Wdr18 – WD repeat-containing protein 18, Rattus norvegicus

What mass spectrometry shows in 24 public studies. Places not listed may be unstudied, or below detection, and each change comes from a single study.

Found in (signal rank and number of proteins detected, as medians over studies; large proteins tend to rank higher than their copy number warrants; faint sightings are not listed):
  heart primordium — rank 840 of 7200 (1 study)
  primitive heart tube — rank 1100 of 7100 (1 study)
  R28 cells — rank 1700 of 4200 (1 study)
  INS-1E cells — rank 2700 of 10000 (1 study)
  oligodendrocyte precursor cells — rank 1800 of 3400 (1 study)
  spermatids — rank 2100 of 4200 (1 study)
  cortical neurons — rank 2300 of 4700 (1 study)
  NR8383 cells — rank 2600 of 6000 (1 study)
  thymus — rank 2100 of 3800 (1 study)
  bone marrow mesenchymal stromal cells — rank 3100 of 7300 (1 study)
  lung — rank 3100 of 7600 (2 studies, 3000 to 3300)
  INS-1 832/13 cells — rank 2100 of 3200 (1 study)
  atrial cardiomyocytes — rank 2600 of 4400 (1 study)
  INS-1 cells — rank 2800 of 5000 (1 study)
  testis — rank 3000 of 5600 (1 study)
  Sertoli cells — rank 2700 of 4400 (1 study)
  kidney tubules — rank 3300 of 5900 (1 study)
  heart — rank 3700 of 6700 (1 study)
  glomerulus — rank 3600 of 6200 (1 study)
  cultured neuronal cells — rank 3700 of 6300 (1 study)
  frontal cortex — rank 4100 of 6700 (1 study)
  neurointermediate lobe of pituitary — rank 4500 of 7400 (2 studies, 4100 to 4800)

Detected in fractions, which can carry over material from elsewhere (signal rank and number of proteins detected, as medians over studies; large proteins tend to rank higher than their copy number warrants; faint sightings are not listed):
  INS-1E cells, nucleus — rank 680 of 9300 (1 study)
  INS-1E cells, membranes — rank 2300 of 9300 (1 study)

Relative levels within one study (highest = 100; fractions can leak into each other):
  fractions of INS-1E cells: nucleus 100, membranes 14, whole 12, cytoplasm 2

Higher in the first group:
  3 days of differentiation vs undifferentiated myoblasts — membrane-enriched fraction of rat L6 myoblast cell line differentiated into myotubes — 2x (n=3)
  7-day myotubes vs undifferentiated myoblasts — membrane-enriched fraction of rat L6 myoblast cell line differentiated into myotubes — 2.1x (n=3)
  3D spheroid culture vs 2D monolayer culture — primary cells from DMBA-induced mammary tumours of female Wistar rats, expanded in culture — 1.6x (n=5)

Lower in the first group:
  angiotumoroid (tumor cells plus microvascular fragments) vs microvascular fragment spheroid — angiotumoroids of primary rat breast tumor cells co-cultured with adipose-derived microvascular fragments in low-attachment culture vs spheroids of rat adipose-derived microvascular fragments grown in low-attachment culture — 1.6x (n=4)
  cryoapplication spinal cord injury site vs intact (15 h) — spinal cord of adult Sprague-Dawley rats — 3.3x (n=2)

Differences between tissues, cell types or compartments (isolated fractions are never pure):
  cytoplasm vs total lysate — Rattus norvegicus INS-1E cells — 7.8x lower (n=3)
  nucleus vs total lysate — Rattus norvegicus INS-1E cells — 8.2x higher (n=3)